Title: Gallus gallus MBD2 Methyl-CpG-binding domain protein 2

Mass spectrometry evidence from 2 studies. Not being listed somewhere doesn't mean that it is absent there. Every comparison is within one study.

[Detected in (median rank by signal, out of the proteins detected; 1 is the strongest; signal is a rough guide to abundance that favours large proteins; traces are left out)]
* DT40 cells  #2800 of 4100 (1 study)
* liver  #3700 of 5300 (1 study)

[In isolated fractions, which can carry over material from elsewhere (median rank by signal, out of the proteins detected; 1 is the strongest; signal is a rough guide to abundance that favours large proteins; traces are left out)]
* DT40 cells, chromatin  #1200 of 4200 (1 study)